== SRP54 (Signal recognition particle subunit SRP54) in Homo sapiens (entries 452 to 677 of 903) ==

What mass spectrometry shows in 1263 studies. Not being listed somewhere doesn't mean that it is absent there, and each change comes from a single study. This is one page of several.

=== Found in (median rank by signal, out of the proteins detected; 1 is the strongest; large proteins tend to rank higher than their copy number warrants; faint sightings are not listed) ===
- 92-1 cells	#1100 of 2900 (1 study)
- B-ALL cells	#910 of 1800 (1 study)
- epithelial cells	#1100 of 2900 (1 study)
- activated CD4+ T cells	#1200 of 3400 (1 study)
- kidney tubulointerstitium	#1800 of 6800 (1 study)
- SUP-T1 cells	#1100 of 2700 (2 studies)
- pancreatic cancer cells	#1700 of 6300 (3 studies, 600 to 3500)
- 3D bone model	#1200 of 3300 (1 study)
- UPMM3 cells	#1200 of 3200 (1 study)
- Ramos cells	#1400 of 4500 (5 studies, 850 to 1900)
- KGN cells	#1400 of 4100 (3 studies, 1100 to 1700)
- pluripotent stem cells	#1600 of 5600 (1 study)
- white matter	#1600 of 5200 (2 studies, 1400 to 1800)
- cultured adipocytes	#1700 of 6000 (1 study)
- coronary artery endothelial cells	#1400 of 3900 (4 studies, 1000 to 1800)
- THP-1 cells (Homo sapiens with Mycobacterium marinum)	#1200 of 3100 (1 study)
- bronchial epithelial cells (Homo sapiens with Severe acute respiratory syndrome-related coronavirus)	#1600 of 5400 (1 study)
- monocyte-derived mature dendritic cells	#1400 of 3900 (1 study)
- HGEK-16 gingival keratinocytes (Homo sapiens with Aggregatibacter aphrophilus)	#1300 of 3300 (1 study)
- H1299 cells	#1900 of 7300 (3 studies, 1600 to 1900)
- OMM2.3 cells	#1300 of 3300 (1 study)
- A2780 cells	#1700 of 6100 (4 studies, 920 to 2000)
- K029A cells	#1800 of 6600 (1 study)
- intrahepatic cholangiocarcinoma cell lines	#1100 of 2700 (1 study)
- NCI-H292 cells	#1700 of 6000 (1 study)
- medulloblastoma	#2000 of 7700 (2 studies, 1900 to 2100)
- MEG-01 cells	#1900 of 7300 (2 studies)
- telencephalic organoids	#1700 of 5900 (1 study)
- CHP-212 cells	#990 of 1900 (1 study)
- NIH:OVCAR-3 cells	#1600 of 4900 (1 study)
- mature monocyte-derived dendritic cells	#1400 of 3800 (1 study)
- aortic endothelial cells	#1800 of 6100 (2 studies, 1200 to 2300)
- HGEK-16 gingival keratinocytes (Homo sapiens with Aggregatibacter actinomycetemcomitans)	#1300 of 3300 (1 study)
- A-498 cells	#1700 of 5300 (2 studies, 1400 to 1900)
- EGI-1 cells	#1700 of 5800 (1 study)
- AGS cells	#1700 of 5300 (3 studies, 770 to 1700)
- ACH-3P cells	#1200 of 2600 (1 study)
- peripheral blood mononuclear cells	#1800 of 6100 (4 studies, 1300 to 2300)
- monocyte-derived macrophages	#1700 of 5700 (7 studies, 900 to 2600)
- OCI-AML3 cells	#1500 of 4100 (3 studies, 1300 to 1700)
- myotubes	#1400 of 3500 (2 studies, 1000 to 1700)
- HGEK-16 gingival keratinocytes	#1300 of 3100 (1 study)
- exocrine pancreas parenchyma	#1100 of 2500 (1 study)
- CCRF-CEM cells	#1400 of 3600 (1 study)
- iPSC-derived midbrain progenitor cells	#1900 of 6700 (1 study)
- Huh-7 Lunet cells	#1200 of 2700 (1 study)
- C1R cells	#1100 of 2200 (1 study)
- medulloblastoma tumor	#2100 of 8300 (1 study)
- LNCaP-abl cells	#1000 of 1900 (1 study)
- HPB-ALL cells	#1300 of 3200 (1 study)
- PANC-1 and stellate cell co-culture	#1100 of 2200 (1 study)
- articular chondrocytes	#2000 of 7200 (1 study)
- Capan-2 cells	#1400 of 3700 (2 studies, 1400 to 1500)
- SKM-1 cells	#1800 of 6000 (1 study)
- HGEK-16 gingival keratinocytes (Homo sapiens with Aggregatibacter aphrophilus with Aggregatibacter actinomycetemcomitans)	#1400 of 3300 (1 study)
- colorectal tumor	#1700 of 5100 (4 studies, 1400 to 2400)
- OPM-2 cells	#2100 of 8100 (1 study)
- astrocytes	#1500 of 4000 (3 studies, 1200 to 1800)
- HSMM-C3 cells	#1500 of 4100 (1 study)
- H1975 cells	#1300 of 3000 (1 study)
- ovarian carcinoma	#1600 of 4400 (1 study)
- LM3 cells	#1700 of 5300 (1 study)
- RMG-1 cells	#1200 of 2500 (1 study)
- CD8+ T cells	#1200 of 2600 (3 studies, 1200 to 1600)
- ileum	#1400 of 3500 (1 study)
- HSB-2 cells	#1400 of 3300 (1 study)
- maternal-fetal contact region	#840 of 1200 (1 study)
- macrophages	#1500 of 3900 (1 study)
- honeycomb cyst airway	#1400 of 3500 (1 study)
- dental pulp stem cells	#1600 of 4400 (1 study)
- NT2-D1 cells	#1700 of 4800 (1 study)
- KARPAS-45 cells	#1400 of 3400 (1 study)
- HPAF-II cells	#1500 of 3800 (2 studies, 1400 to 1600)
- skeletal muscle myotubes	#1400 of 3400 (2 studies, 1000 to 1900)
- 143B cells	#1600 of 4500 (1 study)
- proximal tubular epithelial cells	#2000 of 6400 (1 study)
- stratum corneum	#1500 of 3500 (1 study)
- melanoma	#2100 of 7300 (3 studies, 1000 to 2600)
- patient-derived glioblastoma cells	#1600 of 4100 (1 study)
- intestinal organoid monolayers (Homo sapiens with microbial community)	#2000 of 6300 (1 study)
- LX-2 cells	#2100 of 7300 (2 studies, 1700 to 2600)
- cardiac fibroblasts	#1400 of 3200 (2 studies, 1200 to 1600)
- LP-1 cells	#2200 of 8100 (1 study)
- hepatocyte spheroids	#1400 of 3200 (3 studies, 1300 to 1600)
- MOLT-16 cells	#1400 of 3400 (1 study)
- choroid plexus organoids	#2000 of 6300 (1 study)
- myospheres	#1200 of 2500 (1 study)
- paraganglioma	#1500 of 3500 (1 study)
- SK-MEL-239 cells	#1700 of 4700 (1 study)
- HPNE cells	#1800 of 4900 (1 study)
- brain endothelial cells	#2300 of 8500 (1 study)
- podocytes	#1300 of 2700 (2 studies, 1100 to 1500)
- foreskin fibroblasts	#1400 of 3000 (3 studies, 550 to 1500)
- lung microvascular endothelial cells	#1700 of 4600 (1 study)
- cytotrophoblast progenitor cells	#1400 of 2900 (1 study)
- BT12 cells	#1200 of 2400 (1 study)
- pancreatic ductal adenocarcinoma cells	#970 of 1400 (1 study)
- induced regulatory T cells	#1500 of 3500 (1 study)
- WPMY-1 cells	#1400 of 3100 (1 study)
- PLB-985 cells	#2000 of 5900 (1 study)
- P12-ICHIKAWA cells	#1500 of 3300 (1 study)
- SeAx cells	#1500 of 3500 (1 study)
- HMEC-1 cells	#1500 of 3300 (1 study)
- RCC4 cells	#2100 of 6300 (1 study)
- frontal lobe	#1400 of 3000 (1 study)
- jejunal enteroids	#2100 of 6700 (1 study)
- LUHMES cells	#1800 of 4700 (2 studies, 1500 to 2100)
- cholangiocytes	#2200 of 7500 (1 study)
- AMO-1 cells	#1600 of 3900 (2 studies, 1200 to 2000)
- circulating osteoprogenitor cells	#1400 of 2900 (1 study)
- ascending colon	#1200 of 2300 (1 study)
- NLF cells	#1600 of 3600 (1 study)
- 2-cell embryo	#2000 of 6100 (1 study)
- ES-2 cells	#1800 of 4800 (1 study)
- SF188 cells	#1400 of 2800 (1 study)
- oral squamous cell carcinoma	#1800 of 4600 (1 study)
- lung endothelial cells	#2400 of 8500 (1 study)
- kidney endothelial cells	#2400 of 8500 (1 study)
- distal colon	#1100 of 1600 (1 study)
- UMRC-2 cells	#1300 of 2400 (1 study)
- liver	#1800 of 4800 (18 studies, middle half 1600 to 2000)
- colon	#1800 of 4400 (5 studies, 1600 to 2200)
- cardiac endothelial cells	#2500 of 8400 (1 study)
- liver endothelial cells	#2500 of 8400 (1 study)
- RH36 cells	#1700 of 4300 (1 study)
- IGROV1 cells	#1900 of 5200 (1 study)
- granulosa cells	#1700 of 4000 (4 studies, 860 to 1800)
- breast cell lines	#1300 of 2300 (1 study)
- pancreatic tumor epithelium	#1500 of 3200 (1 study)
- H1688 cells	#1300 of 2200 (1 study)
- nasal mucosa	#1700 of 4000 (1 study)
- acute myeloid leukemia cells	#1800 of 4300 (1 study)
- SK-HEP-1 cells	#1600 of 3600 (1 study)
- SQ20B cells	#1500 of 3200 (1 study)
- endothelial colony forming cells	#2500 of 8300 (1 study)
- blood outgrowth endothelial cells	#2500 of 8300 (1 study)
- breast tumor	#1700 of 4100 (7 studies, 820 to 2100)
- brain organoids (Homo sapiens with Oropouche virus)	#2000 of 5200 (1 study)
- colon mucosa	#1700 of 3700 (4 studies, 1500 to 1800)
- hippocampus	#1800 of 4100 (1 study)
- hepatocytes	#1700 of 3500 (7 studies, 1300 to 1800)
- HFE cells	#1100 of 1700 (1 study)
- LS174T cells	#1900 of 4700 (2 studies, 1500 to 2300)
- ALL-SIL cells	#1600 of 3300 (1 study)
- 1411H cells	#1300 of 2100 (1 study)
- pancreatic stroma	#2000 of 5300 (1 study)
- CuFi-5 cells	#1700 of 3700 (1 study)
- RPTEC/TERT1 cells	#1800 of 4000 (1 study)
- ventricular zone	#1400 of 2600 (1 study)
- SK-N-SH cells (Homo sapiens with West Nile virus)	#1600 of 3200 (1 study)
- C3A cells	#1700 of 3400 (1 study)
- intermediate monocytes	#1800 of 4100 (1 study)
- HepaRG cells	#1300 of 2200 (3 studies, 1300 to 1600)
- monocyte-derived mature dendritic cells (Homo sapiens with Human alphaherpesvirus 1)	#1800 of 3900 (1 study)
- thymus	#1600 of 3100 (1 study)
- hCMEC/D3 cells	#2100 of 5500 (2 studies, 1600 to 2700)
- adrenal gland	#2300 of 6300 (3 studies, 2000 to 3000)
- BT40 cells	#1900 of 4600 (1 study)
- HD-MB03 cells	#1900 of 4300 (2 studies, 1500 to 2200)
- DKFZ-BT40 cells	#2200 of 5600 (1 study)
- LGG275 astrocytoma cells	#2100 of 5300 (1 study)
- CHLA-266 cells	#1500 of 2700 (1 study)
- brown adipocytes	#1600 of 3100 (1 study)
- liver metastasis	#2400 of 7000 (1 study)
- SW480 and SW620 cells	#1800 of 3700 (1 study)
- adipocytes	#1800 of 3700 (2 studies, 1300 to 2200)
- HEK293A cells	#1900 of 4400 (1 study)
- internal thoracic artery endothelial cells	#1600 of 3000 (1 study)
- frontal cortex	#2200 of 5500 (2 studies, 2000 to 2300)
- 786-O cells	#1400 of 2200 (1 study)
- bone marrow stromal stem cells	#1800 of 3700 (1 study)
- iPSC-derived macrophages	#2000 of 4500 (4 studies, 1500 to 2400)
- OVSAHO cells	#2100 of 5000 (1 study)
- jejunal mucosa	#2400 of 6400 (1 study)
- metastatic tumor	#1300 of 2100 (1 study)
- blood neutrophils	#1800 of 3800 (7 studies, 900 to 2600)
- cerebral cortex	#2200 of 5600 (3 studies, 2100 to 2300)
- epithelium overlying fibroblastic foci	#1500 of 2500 (1 study)
- mature monocyte-derived dendritic cells (Homo sapiens with human herpesvirus 2)	#1800 of 3800 (1 study)
- monocyte-derived mature dendritic cells (Homo sapiens with Human alphaherpesvirus 2)	#1900 of 3900 (1 study)
- CFPAC-1 cells	#1400 of 2200 (2 studies, 1300 to 1500)
- jejunal enterocytes	#2300 of 6200 (1 study)
- spleen	#1700 of 3200 (1 study)
- lung adenocarcinoma cells	#2500 of 7100 (2 studies, 1400 to 3600)
- NBL-S cells	#1900 of 3900 (1 study)
- HPDE cells	#1500 of 2500 (1 study)
- patient-derived tumoroids	#2500 of 6600 (1 study)
- sensorimotor cortex	#1700 of 3200 (1 study)
- middle temporal gyrus	#1700 of 3200 (1 study)
- tumor interstitial fluid	#1500 of 2200 (1 study)
- monocytes	#1700 of 2900 (4 studies, 1400 to 1900)
- Caki-2 cells	#1800 of 3300 (1 study)
- HK-2 cells	#2100 of 4600 (2 studies, 1700 to 2500)
- LN-18 cells	#1500 of 2300 (1 study)
- VM-Cub-1 cells	#1500 of 2400 (1 study)
- Hs 766T cells	#1600 of 2700 (1 study)
- chronic lymphocytic leukemia cells	#1900 of 3800 (3 studies, 1400 to 2600)
- epidermis	#1600 of 2600 (1 study)
- SCC-25 cells	#1800 of 3300 (1 study)
- fibroblastic foci	#1600 of 2700 (1 study)
- thoracic aorta	#2600 of 6800 (1 study)
- neural stem cell spheroids	#1600 of 2600 (1 study)
- PEER cells	#1800 of 3400 (1 study)
- kidney cortex	#2100 of 4600 (2 studies, 2100 to 2200)
- tear fluid	#1800 of 3200 (2 studies)
- kidney tubules	#2200 of 5000 (1 study)
- ReN-derived astrocytes	#1500 of 2300 (1 study)
- endometrium	#2000 of 4000 (1 study)
- SU-DIPGXIII cells	#1600 of 2600 (1 study)
- cardiac microtissue	#1800 of 3300 (1 study)
- LOUCY cells	#1900 of 3600 (1 study)
- MKN cells	#1500 of 2200 (1 study)
- 2102Ep cells	#1800 of 3200 (1 study)
- metastatic pancreatic ductal adenocarcinoma tumor	#2700 of 7000 (1 study)
- cortical plate	#1600 of 2600 (1 study)
- neutrophils	#1700 of 2900 (5 studies, 760 to 2300)
- bone marrow leukemic blasts	#1500 of 2200 (1 study)
- pelvis bone marrow	#2400 of 5500 (1 study)
- left atrium	#2300 of 5300 (1 study)
- dentate gyrus	#2300 of 4900 (1 study)
- CaOV3 cells	#2300 of 5000 (1 study)
- HBLAK cells	#1600 of 2400 (1 study)
- ACHN cells	#1900 of 3400 (1 study)
- rectal cancer	#2000 of 4000 (1 study)
- tumor-associated macrophages	#2200 of 4700 (2 studies, 1800 to 2600)
- aortic smooth muscle cells	#2400 of 5300 (1 study)